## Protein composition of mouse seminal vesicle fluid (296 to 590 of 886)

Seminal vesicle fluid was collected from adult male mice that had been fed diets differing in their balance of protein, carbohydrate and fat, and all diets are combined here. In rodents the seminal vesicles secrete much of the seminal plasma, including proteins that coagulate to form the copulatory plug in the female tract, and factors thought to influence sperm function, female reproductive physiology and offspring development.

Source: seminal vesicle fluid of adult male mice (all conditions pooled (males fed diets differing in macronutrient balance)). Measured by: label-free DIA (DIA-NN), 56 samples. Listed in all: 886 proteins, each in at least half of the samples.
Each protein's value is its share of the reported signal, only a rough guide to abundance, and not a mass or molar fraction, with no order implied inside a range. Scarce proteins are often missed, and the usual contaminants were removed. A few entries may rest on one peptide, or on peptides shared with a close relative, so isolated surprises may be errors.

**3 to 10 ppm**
* Abhd14b Putative protein-lysine deacylase ABHD14B
* Acta1 Actin, alpha skeletal muscle
* Actn1 Alpha-actinin-1
* Adam10 Disintegrin and metalloproteinase domain-containing protein 10
* Alad Delta-aminolevulinic acid dehydratase
* Anxa6 Annexin A6
* Aoc1l1
* Arcn1 Coatomer subunit delta
* Atp1b1 Sodium/potassium-transporting ATPase subunit beta-1
* Atp5pf ATP synthase peripheral stalk subunit F6, mitochondrial
* Btd Biotinidase
* C1rb Complement C1r-B subcomponent
* Ca3 Carbonic anhydrase 3
* Carhsp1 Calcium-regulated heat stable protein 1
* Cct2 T-complex protein 1 subunit beta
* Cd9 CD9 antigen
* Cdc42 Cell division control protein 42 homolog
* Ckb Creatine kinase B-type
* Clic1 Chloride intracellular channel protein 1
* Cnbp CCHC-type zinc finger nucleic acid binding protein
* Cnn1 Calponin-1
* Cox6b1 Cytochrome c oxidase subunit 6B1
* Cox6c Cytochrome c oxidase subunit 6C
* Cpm Carboxypeptidase M
* Creld2 Protein disulfide isomerase Creld2
* Crip2 Cysteine-rich protein 2
* Crtap Cartilage-associated protein
* Cs Citrate synthase, mitochondrial
* Cstb Cystatin-B
* Dld Dihydrolipoyl dehydrogenase, mitochondrial
* Dnajb11 DnaJ homolog subfamily B member 11
* Dync1h1 Cytoplasmic dynein 1 heavy chain 1
* Eci1 Enoyl-CoA delta isomerase 1, mitochondrial
* Eif2s2 Eukaryotic translation initiation factor 2 subunit 2
* Erap1 Endoplasmic reticulum aminopeptidase 1
* Etfa Electron transfer flavoprotein subunit alpha, mitochondrial
* Ezr Ezrin
* Farsa Phenylalanine--tRNA ligase alpha subunit
* Fkbp4 Peptidyl-prolyl cis-trans isomerase FKBP4
* Fuca2 Plasma alpha-L-fucosidase
* Furin Furin
* Gdi2 Rab GDP dissociation inhibitor beta
* Gfus GDP-L-fucose synthase
* Glg1 Golgi apparatus protein 1
* Gorasp2 Golgi reassembly-stacking protein 2
* Gpd1 Glycerol-3-phosphate dehydrogenase [NAD(+)], cytoplasmic
* Hadhb Trifunctional enzyme subunit beta, mitochondrial
* Hdlbp Vigilin
* Hnrnpd Heterogeneous nuclear ribonucleoprotein D0
* Hspa2 Heat shock-related 70 kDa protein 2
* Idh2 Isocitrate dehydrogenase [NADP], mitochondrial
* Lamp2 Lysosome-associated membrane glycoprotein 2
* Lcp1 Plastin-2
* Ldhc L-lactate dehydrogenase C chain
* Lman2 Vesicular integral-membrane protein VIP36
* Mogs Mannosyl-oligosaccharide glucosidase
* Msmb Beta-microseminoprotein
* Naga Alpha-N-acetylgalactosaminidase
* Naglu
* Nampt Nicotinamide phosphoribosyltransferase
* Naxe NAD(P)H-hydrate epimerase
* Ndufs3 NADH dehydrogenase [ubiquinone] iron-sulfur protein 3, mitochondrial
* Neu1 Sialidase-1
* Npm1 Nucleophosmin
* Pa2g4 Proliferation-associated protein 2G4
* Pcbp1 Poly(rC)-binding protein 1
* Pdlim1 PDZ and LIM domain protein 1
* Pgd 6-phosphogluconate dehydrogenase, decarboxylating
* Pgls 6-phosphogluconolactonase
* Phgdh D-3-phosphoglycerate dehydrogenase
* Plod1 Procollagen-lysine,2-oxoglutarate 5-dioxygenase 1
* Polr2m DNA-directed RNA polymerase II subunit GRINL1A
* Psma5 Proteasome subunit alpha type-5
* Ptgds Prostaglandin-H2 D-isomerase
* Ptges3 Prostaglandin E synthase 3
* Pvalb Parvalbumin alpha
* Ran GTP-binding nuclear protein Ran
* Rbm3 RNA-binding protein 3
* Rmdn3 Regulator of microtubule dynamics protein 3
* Rnh1 Ribonuclease inhibitor
* Rpl23 Large ribosomal subunit protein uL14
* Rps15a Small ribosomal subunit protein uS8
* Rps17 Small ribosomal subunit protein eS17
* Rps26 Small ribosomal subunit protein eS26
* Rps3 Small ribosomal subunit protein uS3
* Rps6ka3 Ribosomal protein S6 kinase alpha-3
* Rrbp1 Ribosome-binding protein 1
* Rtn3 Reticulon-3
* Sar1b Small COPII coat GTPase SAR1B
* Sdf2l1 Stromal cell-derived factor 2-like protein 1
* Sec31a Protein transport protein Sec31A
* Selenop Selenoprotein P
* Shisa4 Protein shisa-4
* Shmt2 Serine hydroxymethyltransferase, mitochondrial
* Slc9a3r1
* Sod2 Superoxide dismutase [Mn], mitochondrial
* Sorl1 Sortilin-related receptor
* Spock1 Testican-1
* St13 Hsc70-interacting protein
* Stc2 Stanniocalcin-2
* Stt3b Dolichyl-diphosphooligosaccharide--protein glycosyltransferase subunit STT3B
* Tfg
* Tinagl1 Tubulointerstitial nephritis antigen-like
* Tkt Transketolase
* Tmpo
* Tor2a
* Tpm2 Tropomyosin beta chain
* Tpp1 Tripeptidyl-peptidase 1
* Tuba4a Tubulin alpha-4A chain
* Txndc17 Thioredoxin domain-containing protein 17
* Uba1 Ubiquitin-like modifier-activating enzyme 1
* Uqcr10 Cytochrome b-c1 complex subunit 9
* Uqcrb Cytochrome b-c1 complex subunit 7
* Uqcrc1 Cytochrome b-c1 complex subunit 1, mitochondrial
* Uqcrh Cytochrome b-c1 complex subunit 6, mitochondrial
* Vat1 Synaptic vesicle membrane protein VAT-1 homolog
* Vdac1 Non-selective voltage-gated ion channel VDAC1
* Ywhab 14-3-3 protein beta/alpha

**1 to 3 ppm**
* Abhd12 Lysophosphatidylserine lipase ABHD12
* Acaa2 3-ketoacyl-CoA thiolase, mitochondrial
* Actn4 Alpha-actinin-4
* Acyp1 Acylphosphatase-1
* Adh5 Alcohol dehydrogenase class-3
* Adk Adenosine kinase
* Ahcy Adenosylhomocysteinase
* Ahsg Alpha-2-HS-glycoprotein
* Aimp1 Aminoacyl tRNA synthase complex-interacting multifunctional protein 1
* Ak3 GTP:AMP phosphotransferase AK3, mitochondrial
* Alcam CD166 antigen
* Aldh2 Aldehyde dehydrogenase, mitochondrial
* Aldh9a1 4-trimethylaminobutyraldehyde dehydrogenase
* Anp32a Acidic leucine-rich nuclear phosphoprotein 32 family member A
* Anp32b Acidic leucine-rich nuclear phosphoprotein 32 family member B
* Anxa2 Annexin A2
* Anxa4 Annexin A4
* Apoa4 Apolipoprotein A-IV
* Arpc3 Actin-related protein 2/3 complex subunit 3
* Arpc5 Actin-related protein 2/3 complex subunit 5
* Asl Argininosuccinate lyase
* Asns Asparagine synthetase [glutamine-hydrolyzing]
* Atp2a2 Sarcoplasmic/endoplasmic reticulum calcium ATPase 2
* B4galt1 Beta-1,4-galactosyltransferase 1
* B4galt4 Beta-1,4-galactosyltransferase 4
* Bcap31 B-cell receptor-associated protein 31
* Bche Cholinesterase
* Bsg Basigin
* Btf3l4 Transcription factor BTF3 homolog 4
* Cbr1 Carbonyl reductase [NADPH] 1
* Cct3 T-complex protein 1 subunit gamma
* Cct5 T-complex protein 1 subunit epsilon
* Ckap4 Cytoskeleton-associated protein 4
* Clstn1 Calsyntenin-1
* Clta Clathrin light chain A
* Cnpy3 Protein canopy homolog 3
* Copa Coatomer subunit alpha
* Copb2 Coatomer subunit beta'
* Cope Coatomer subunit epsilon
* Copg1 Coatomer subunit gamma-1
* Cpq Carboxypeptidase Q
* Ctbs Di-N-acetylchitobiase
* Cuta Protein CutA
* Cystm1 Cysteine-rich and transmembrane domain-containing protein 1
* D17H6S56E-5
* Dad1 Dolichyl-diphosphooligosaccharide--protein glycosyltransferase subunit DAD1
* Ddx39b Spliceosome RNA helicase Ddx39b
* Dhrs7 Dehydrogenase/reductase SDR family member 7
* Dlat Dihydrolipoyllysine-residue acetyltransferase component of pyruvate dehydrogenase complex, mitochondrial
* Dlst Dihydrolipoyllysine-residue succinyltransferase component of 2-oxoglutarate dehydrogenase complex, mitochondrial
* Dnajc10 DnaJ homolog subfamily C member 10
* Dnpep Aspartyl aminopeptidase
* Dpp3 Dipeptidyl peptidase 3
* Dpp7 Dipeptidyl peptidase 2
* Dynlrb1 Dynein light chain roadblock-type 1
* Eif3f Eukaryotic translation initiation factor 3 subunit F
* Eif3g Eukaryotic translation initiation factor 3 subunit G
* Eif4e Eukaryotic translation initiation factor 4E
* Eif5 Eukaryotic translation initiation factor 5
* Ergic1 Endoplasmic reticulum-Golgi intermediate compartment protein 1
* Fabp3 Fatty acid-binding protein, heart
* Farsb Phenylalanine--tRNA ligase beta subunit
* Fh Fumarate hydratase, mitochondrial
* Fkbp3 Peptidyl-prolyl cis-trans isomerase FKBP3
* Fth1 Ferritin heavy chain
* G6pdx Glucose-6-phosphate 1-dehydrogenase X
* Gars1 Glycine--tRNA ligase
* Gclc Glutamate--cysteine ligase catalytic subunit
* Glrx3 Glutaredoxin-3
* Gmppb Mannose-1-phosphate guanylyltransferase catalytic subunit beta
* Gnptg N-acetylglucosamine-1-phosphotransferase subunit gamma
* Got1 Aspartate aminotransferase, cytoplasmic
* Gpld1 Phosphatidylinositol-glycan-specific phospholipase D
* Gpx1 Glutathione peroxidase 1
* Grhpr Glyoxylate reductase/hydroxypyruvate reductase
* Gsdma Gasdermin-A
* Gsta4 Glutathione S-transferase A4
* Gstm5 Glutathione S-transferase Mu 5
* Gstt3 Glutathione S-transferase theta-3
* Hadh Hydroxyacyl-coenzyme A dehydrogenase, mitochondrial
* Hadha Trifunctional enzyme subunit alpha, mitochondrial
* Hdgf Hepatoma-derived growth factor
* Hmgb2 High mobility group protein B2
* Hnrnpa1 Heterogeneous nuclear ribonucleoprotein A1
* Hnrnpc Heterogeneous nuclear ribonucleoproteins C1/C2
* Hsbp1 Heat shock factor-binding protein 1
* Jmjd8 JmjC domain-containing protein 8
* Lap3 Cytosol aminopeptidase
* Lasp1 LIM and SH3 domain protein 1
* Lgals9 Galectin-9
* Lmna Prelamin-A/C
* Lrg1
* Lrpap1 Alpha-2-macroglobulin receptor-associated protein
* Lta4h Leukotriene A-4 hydrolase
* Ly96 Lymphocyte antigen 96
* Lypla2 Acyl-protein thioesterase 2
* Magt1 Dolichyl-diphosphooligosaccharide--protein glycosyltransferase subunit MAGT1
* Man2a1 Alpha-mannosidase 2
* Mpi Mannose-6-phosphate isomerase
* Mydgf Myeloid-derived growth factor
* Myh9 Myosin-9
* Ndufs4 NADH dehydrogenase [ubiquinone] iron-sulfur protein 4, mitochondrial
* Ndufv2 NADH dehydrogenase [ubiquinone] flavoprotein 2, mitochondrial
* Nme1 Nucleoside diphosphate kinase A
* Nsfl1c NSFL1 cofactor p47
* Nt5c 5'(3')-deoxyribonucleotidase, cytosolic type
* Nutf2 Nuclear transport factor 2
* Oat Ornithine aminotransferase, mitochondrial
* Oxct1 Succinyl-CoA:3-ketoacid coenzyme A transferase 1, mitochondrial
* Pafah1b2 Platelet-activating factor acetylhydrolase IB subunit alpha2
* Pate9
* Pcbp2 Poly(rC)-binding protein 2
* Pcmt1 Protein-L-isoaspartate(D-aspartate) O-methyltransferase
* Pdha1 Pyruvate dehydrogenase E1 component subunit alpha, somatic form, mitochondrial
* Pdhb Pyruvate dehydrogenase E1 component subunit beta, mitochondrial
* Pgam2 Phosphoglycerate mutase 2
* Pgm3 Phosphoacetylglucosamine mutase
* Potefam1
* Ppp2r1a Serine/threonine-protein phosphatase 2A 65 kDa regulatory subunit A alpha isoform
* Prom1 Prominin-1
* Prrc1 Protein PRRC1
* Psmb2 Proteasome subunit beta type-2
* Psme1 Proteasome activator complex subunit 1
* Ptbp1 Polypyrimidine tract-binding protein 1
* Pxylp1 2-phosphoxylose phosphatase 1
* Pycard Apoptosis-associated speck-like protein containing a CARD
* Rab1b Ras-related protein Rab-1B
* Rac1 Ras-related C3 botulinum toxin substrate 1
* Rasal3 RAS protein activator like-3
* Rpl10a Large ribosomal subunit protein uL1
* Rpl13 Large ribosomal subunit protein eL13
* Rpl19 Large ribosomal subunit protein eL19
* Rpl22l1 Ribosomal protein eL22-like 1
* Rpl27a Large ribosomal subunit protein uL15
* Rpl30 Large ribosomal subunit protein eL30
* Rpl36 Large ribosomal subunit protein eL36
* Rpl4 Large ribosomal subunit protein uL4
* Rps10 Small ribosomal subunit protein eS10
* Rps4x Small ribosomal subunit protein eS4
* Sdhb Succinate dehydrogenase [ubiquinone] iron-sulfur subunit, mitochondrial
* Sec22b Vesicle-trafficking protein SEC22b
* Sec23b Protein transport protein Sec23B
* Serbp1 SERPINE1 mRNA-binding protein 1
* Serpina1b Alpha-1-antitrypsin 1-2
* Sh3bgrl Adapter Sh3bgrl
* Skp1 S-phase kinase-associated protein 1
* Slc44a4 Choline transporter-like protein 4
* Snrpg Small nuclear ribonucleoprotein G
* Spink8 Serine protease inhibitor Kazal-type 8
* Srp14 Signal recognition particle 14 kDa protein
* Srp9 Signal recognition particle 9 kDa protein
* Srprb Signal recognition particle receptor subunit beta
* Srsf2 Serine/arginine-rich splicing factor 2
* Srsf3 Serine/arginine-rich splicing factor 3
* Stip1 Stress-induced-phosphoprotein 1
* Stt3a Dolichyl-diphosphooligosaccharide--protein glycosyltransferase subunit STT3A
* Syncrip Heterogeneous nuclear ribonucleoprotein Q
* Tmed4 Transmembrane emp24 domain-containing protein 4
* Tmem234 Transmembrane protein 234
* Tor1a Torsin-1A
* Tor4a Torsin-4A
* Tpd52l1 Tumor protein D53
* Tpd52l2 Tumor protein D54
* Tpm4 Tropomyosin alpha-4 chain
* Ttc38 Tetratricopeptide repeat protein 38
* Tubb4b Tubulin beta-4B chain
* Tubb5 Tubulin beta-5 chain
* Tufm Elongation factor Tu, mitochondrial
* Txndc12 Thioredoxin domain-containing protein 12
* Uba5 Ubiquitin-like modifier-activating enzyme 5
* Ubqln2 Ubiquilin-2
* Uqcr11 Cytochrome b-c1 complex subunit 10
* Vapa Vesicle-associated membrane protein-associated protein A
* Vcl Vinculin
* Vim Vimentin
* Xpnpep1 Xaa-Pro aminopeptidase 1
* Ywhah 14-3-3 protein eta